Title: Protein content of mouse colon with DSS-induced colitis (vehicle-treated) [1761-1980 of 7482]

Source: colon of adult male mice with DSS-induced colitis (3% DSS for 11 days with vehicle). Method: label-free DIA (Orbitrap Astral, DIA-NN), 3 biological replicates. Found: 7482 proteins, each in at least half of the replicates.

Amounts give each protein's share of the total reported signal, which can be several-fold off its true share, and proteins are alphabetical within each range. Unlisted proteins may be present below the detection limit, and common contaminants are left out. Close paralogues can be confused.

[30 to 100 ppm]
symbol	accession	name
Aamp	J3QN89	Angio-associated migratory protein
Abat	P61922	4-aminobutyrate aminotransferase, mitochondrial
Abi1	Q8CBW3	Abl interactor 1
Acad8	Q9D7B6	Isobutyryl-CoA dehydrogenase, mitochondrial
Acp6	Q8BP40	Lysophosphatidic acid phosphatase type 6
Adat3	Q6PAT0	Probable inactive tRNA-specific adenosine deaminase-like protein 3
Afg3l2	Q8JZQ2	Mitochondrial inner membrane m-AAA protease component AFG3L2
Aldh3b1	Q80VQ0	Aldehyde dehydrogenase family 3 member B1
Amacr	O09174	Alpha-methylacyl-CoA racemase
Ampd3	O08739	AMP deaminase 3
Anpep	P97449	Aminopeptidase N
Ap1g1	P22892	AP-1 complex subunit gamma-1
Ap2s1	P62743	AP-2 complex subunit sigma
Apcs	P12246	Serum amyloid P-component
Apeh	Q8R146	Acylamino-acid-releasing enzyme
Apoc1	P34928	Apolipoprotein C-I
Arhgef1	E9PUF7	Rho guanine nucleotide exchange factor (GEF) 1
Arhgef16	Q3U5C8	Rho guanine nucleotide exchange factor 16
As3mt	Q91WU5	Arsenite methyltransferase
Atad1	Q9D5T0	Outer mitochondrial transmembrane helix translocase
B3galt5	Q9JI67	Beta-1,3-galactosyltransferase 5
B4galnt2	Q09199	Beta-1,4 N-acetylgalactosaminyltransferase 2
Bag5	Q8CI32	BAG family molecular chaperone regulator 5
Cacybp	Q9CXW3	Calcyclin-binding protein
Calb2	Q08331	Calretinin
Cast	P51125	Calpastatin
Ccdc12	Q8R344	Coiled-coil domain-containing protein 12
Cd2ap	Q9JLQ0	CD2-associated protein
Cdh13	Q9WTR5	Cadherin-13
Cdk5	P49615	Cyclin-dependent kinase 5
Cog3	E9QL65	Conserved oligomeric Golgi complex subunit 3
Col14a1	B7ZNH7	Collagen, type XIV, alpha 1
Col4a2	P08122	Collagen alpha-2(IV) chain
Cpsf3	Q9QXK7	Cleavage and polyadenylation specificity factor subunit 3
Creld2	Q9CYA0	Protein disulfide isomerase Creld2
Crk	Q64010	Adapter molecule crk
Csnk2a1	Q60737	Casein kinase II subunit alpha
Csrp2	P97314	Cysteine and glycine-rich protein 2
Cuta	Q9CQ89	Protein CutA
Dag1	Q62165	Dystroglycan 1
Dcps	Q9DAR7	m7GpppX diphosphatase
Dctn1	O08788	Dynactin subunit 1
Dek	Q7TNV0	Protein DEK
Deptor	Q570Y9	DEP domain-containing mTOR-interacting protein
Dera	Q91YP3	Deoxyribose-phosphate aldolase
Dpep1	P31428	Dipeptidase 1
Dpm1	O70152	Dolichol-phosphate mannosyltransferase subunit 1
Dsg2	O55111	Desmoglein-2
Dtx3l	Q3UIR3	E3 ubiquitin-protein ligase DTX3L
Dysf	A0A0N4SVX9	Dysferlin
Ech1	O35459	Delta(3,5)-Delta(2,4)-dienoyl-CoA isomerase, mitochondrial
Egfr	Q01279	Epidermal growth factor receptor
Elmod2	Q8BGF6	ELMO domain-containing protein 2
Emc1	Q8C7X2	ER membrane protein complex subunit 1
Eml1	Q05BC3	Echinoderm microtubule-associated protein-like 1
Eny2	Q9JIX0	Transcription and mRNA export factor ENY2
Ephb3	P54754	Ephrin type-B receptor 3
F11r	O88792	Junctional adhesion molecule A
Fbln1	Q08879	Fibulin-1
Fbxo7	Q3U7U3	F-box only protein 7
Fen1	Q91Z50	Flap endonuclease 1
Galk1	Q9R0N0	Galactokinase
Galnt7	Q80VA0	N-acetylgalactosaminyltransferase 7
Gart	Q64737	Trifunctional purine biosynthetic protein adenosine-3
Gcg	P55095	Pro-glucagon
Gcnt3	Q5JCT0	Beta-1,3-galactosyl-O-glycosyl-glycoprotein beta-1,6-N-acetylglucosaminyltransferase 3
Gfm1	Q8K0D5	Elongation factor G, mitochondrial
Git1	Q5F258	GIT ArfGAP 1
Gm12250	Q0GUM3	Interferon-gamma-inducible GTPase 10
Gm20521	D3Z5F7	Predicted gene 20521
Gm20547	B8JJN0	Complement C2
Gmfg	Q9ERL7	Glia maturation factor gamma
Golga3	E9QP99	Golgin A3
Gsta13	Q6P8Q0	Glutathione S-transferase
Gstm3	P19639	Glutathione S-transferase Mu 3
Gstt2	Q61133	Glutathione S-transferase theta-2
Gstt3	Q99L20	Glutathione S-transferase theta-3
Heatr1	G3X9B1	HEAT repeat-containing protein 1
Hectd4	E9Q2E4	HECT domain E3 ubiquitin protein ligase 4
Hm13	Q9D8V0	Signal peptide peptidase
Hmgb3	O54879	High mobility group protein B3
Hnrnph2	P70333	Heterogeneous nuclear ribonucleoprotein H2
Hspa4l	P48722	Heat shock 70 kDa protein 4L
Hsph1	Q61699	Heat shock protein 105 kDa
Idh3g	P70404	Isocitrate dehydrogenase [NAD] subunit gamma 1, mitochondrial
Ifit1	Q64282	Antiviral innate immune response effector IFIT1
Ighv1-81	A0A075B5Y4	Immunoglobulin heavy variable 1-81
Igkv1-135	A0A0B4J1H7	Immunoglobulin kappa variable 1-135
Igkv8-30	A0A140T8M3	Immunoglobulin kappa chain variable 8-30
Iglc1	A0A0G2JE99	Immunoglobulin lambda constant 1
Ilf2	Q9CXY6	Interleukin enhancer-binding factor 2
Inhca	Q9DBD0	Inhibitor of carbonic anhydrase
Itgb4	A2A863	Integrin beta-4
Itih1	Q61702	Inter-alpha-trypsin inhibitor heavy chain H1
Itpa	Q9D892	Inosine triphosphate pyrophosphatase
Itpkb	B2RXC2	Kinase
Kdm1a	Q6ZQ88	Lysine-specific histone demethylase 1A
Kiaa2013	Q91X21	Uncharacterized protein KIAA2013
Kif13b	A0A286YCV9	Kinesin family member 13B
Lad1	P57016	Ladinin-1
Lims1	Q99JW4	LIM and senescent cell antigen-like-containing domain protein 1
Lmnb2	P21619	Lamin-B2
Lrpap1	P55302	Alpha-2-macroglobulin receptor-associated protein
Lsm4	Q9QXA5	U6 snRNA-associated Sm-like protein LSm4
Lsm8	Q6ZWM4	U6 snRNA-associated Sm-like protein LSm8
Lypla2	Q9WTL7	Acyl-protein thioesterase 2
Magoh/Magohb	P61327	Protein mago nashi homolog
Man2a1	P27046	Alpha-mannosidase 2
Map1lc3a	Q91VR7	Microtubule-associated protein 1 light chain 3 alpha
Mcat	Q8R3F5	Malonyl-CoA-acyl carrier protein transacylase, mitochondrial
Mcm3	P25206	DNA replication licensing factor MCM3
Mdp1	Q9D967	Magnesium-dependent phosphatase 1
Mia2	Q91ZV0	Melanoma inhibitory activity protein 2
Micos13	Q8R404	MICOS complex subunit MIC13
Micu2	Q8CD10	Calcium uptake protein 2, mitochondrial
Mmp14	P53690	Matrix metalloproteinase-14
Mrpl39	Q9JKF7	Large ribosomal subunit protein mL39
Myo18a	Q9JMH9	Unconventional myosin-XVIIIa
Nasp	B1AU75	Nuclear autoantigenic sperm protein
Ndufa12	Q7TMF3	NADH dehydrogenase [ubiquinone] 1 alpha subcomplex subunit 12
Ndufa3	Q9CQ91	NADH dehydrogenase [ubiquinone] 1 alpha subcomplex subunit 3
Niban2	Q8R1F1	Protein Niban 2
Nop2	E9QN31	NOP2 nucleolar protein
Nop56	Q9D6Z1	Nucleolar protein 56
Nqo1	Q64669	NAD(P)H dehydrogenase [quinone] 1
Nucb2	P81117	Nucleobindin-2
Nup43	P59235	Nucleoporin Nup43
Nup98	Q6PFD9	Nuclear pore complex protein Nup98-Nup96
Ociad1	Q9CRD0	OCIA domain-containing protein 1
Paics	Q9DCL9	Bifunctional phosphoribosylaminoimidazole carboxylase/phosphoribosylaminoimidazole succinocarboxamide synthetase
Parp4	E9PYK3	Protein mono-ADP-ribosyltransferase PARP4
Pcbd2	A0A0R4J1R7	4a-hydroxytetrahydrobiopterin dehydratase
Pcyt1a	P49586	Choline-phosphate cytidylyltransferase A
Pdcd5	P56812	Programmed cell death protein 5
Pfdn2	O70591	Prefoldin subunit 2
Pfdn6	Q03958	Prefoldin subunit 6
Pgm3	Q9CYR6	Phosphoacetylglucosamine mutase
Phf5a	P83870	PHD finger-like domain-containing protein 5A
Phpt1	Q9DAK9	14 kDa phosphohistidine phosphatase
Pla2g4a	P47713	Cytosolic phospholipase A2
Plbd1	Q8VCI0	Phospholipase B-like 1
Plekha6	Q7TQG1	Pleckstrin homology domain-containing family A member 6
Ppil1	Q9D0W5	Peptidyl-prolyl cis-trans isomerase-like 1
Ppm1g	Q61074	Protein phosphatase 1G
Ppp2r2a	Q6P1F6	Serine/threonine-protein phosphatase 2A 55 kDa regulatory subunit B alpha isoform
Ppp3r1	Q63810	Calcineurin subunit B type 1
Ppp5c	Q60676	Serine/threonine-protein phosphatase 5
Ppp6r1	Q7TSI3	Serine/threonine-protein phosphatase 6 regulatory subunit 1
Prmt1	Q9JIF0	Protein arginine N-methyltransferase 1
Prodh	Q9WU79	Proline dehydrogenase 1, mitochondrial
Prps1	Q9D7G0	Ribose-phosphate pyrophosphokinase 1
Prrc1	Q3UPH1	Protein PRRC1
Psmd5	Q8BJY1	26S proteasome non-ATPase regulatory subunit 5
Ptrh2	Q8R2Y8	Peptidyl-tRNA hydrolase 2, mitochondrial
Purb	O35295	Transcriptional regulator protein Pur-beta
Pygm	Q9WUB3	Glycogen phosphorylase, muscle form
Pyy	H3BK86	Peptide YY
Q91V76	Q91V76	Ester hydrolase C11orf54 homolog
Rab8a	P55258	Ras-related protein Rab-8A
Rangap1	P46061	Ran GTPase-activating protein 1
Rap1gds1	E9Q912	Rap1 GTPase-GDP dissociation stimulator 1
Rbmxl1	Q91VM5	RNA binding motif protein, X-linked-like-1
Rbp1	Q00915	Retinol-binding protein 1
Rcc1	Q8VE37	Regulator of chromosome condensation
Rcc2	Q8BK67	Protein RCC2
Rcn2	Q8BP92	Reticulocalbin-2
Rdx	P26043	Radixin
Rnasel	Q05921	2-5A-dependent ribonuclease
Rnaset2a/Rnaset2b	C0HKG5	Ribonuclease T2-A
Rreb1	Q3UH06	Ras-responsive element-binding protein 1
Rtf1	A2AQ19	RNA polymerase-associated protein RTF1 homolog
Saa2	P05367	Serum amyloid A-2 protein
Sar1b	Q9CQC9	Small COPII coat GTPase SAR1B
Sbds	P70122	Ribosome maturation protein SBDS
Scfd1	Q8BRF7	Sec1 family domain-containing protein 1
Sdc1	P18828	Syndecan-1
Sec24b	Q80ZX0	SEC24 homolog B, COPII coat complex component
Sec63	Q8VHE0	Translocation protein SEC63 homolog
Sel1l	Q9Z2G6	Protein sel-1 homolog 1
Sephs1	Q8BH69	Selenide, water dikinase 1
Septin6	Q9R1T4	Septin-6
Serpinb9	O08797	Leukocyte elastase inhibitor
Serpinc1	P32261	Antithrombin-III
Serping1	P97290	Plasma protease C1 inhibitor
Sgcd	P82347	Delta-sarcoglycan
Sgpl1	Q8R0X7	Sphingosine-1-phosphate lyase 1
Smpd3	Q9JJY3	Sphingomyelin phosphodiesterase 3
Sncg	Q9Z0F7	Gamma-synuclein
Snrpd1	P62315	Small nuclear ribonucleoprotein Sm D1
Sod3	O09164	Extracellular superoxide dismutase [Cu-Zn]
Sorbs3	Q9R1Z8	Vinexin
Srp54	P14576	Signal recognition particle subunit SRP54
Srprb	P47758	Signal recognition particle receptor subunit beta
Srrt	Q99MR6	Serrate RNA effector molecule homolog
Stard10	Q9JMD3	START domain-containing protein 10
Steap3	Q8CI59	Metalloreductase STEAP3
Stk10	O55098	Serine/threonine-protein kinase 10
Stx7	O70439	Syntaxin-7
Stxbp3	Q60770	Syntaxin-binding protein 3
Tcerg1	Q8CGF7	Transcription elongation regulator 1
Timm50	Q9D880	Mitochondrial import inner membrane translocase subunit TIM50
Tjp2	Q9Z0U1	Tight junction protein 2
Tma7	Q8K003	Translation machinery-associated protein 7
Tmem33	Q9CR67	Transmembrane protein 33
Tmem43	Q9DBS1	Transmembrane protein 43
Tnks1bp1	P58871	182 kDa tankyrase-1-binding protein
Tns1	A0A087WQS0	Tensin 1
Tomm22	Q9CPQ3	Mitochondrial import receptor subunit TOM22 homolog
Tomm34	Q9CYG7	Mitochondrial import receptor subunit TOM34
Tomm70	Q9CZW5	Mitochondrial import receptor subunit TOM70
Top2a	Q01320	DNA topoisomerase 2-alpha
Trappc3	O55013	Trafficking protein particle complex subunit 3
Trnt1	Q8K1J6	CCA tRNA nucleotidyltransferase 1, mitochondrial
Tsr2	Q8C8T8	Pre-rRNA-processing protein TSR2 homolog
Twf2	Q9Z0P5	Twinfilin-2
Utp3	Q9JI13	Something about silencing protein 10
Vps26a	P40336	Vacuolar protein sorting-associated protein 26A
Vps51	Q3UVL4	Vacuolar protein sorting-associated protein 51 homolog
Vwf	Q8CIZ8	von Willebrand factor
Ykt6	Q9CQW1	Synaptobrevin homolog YKT6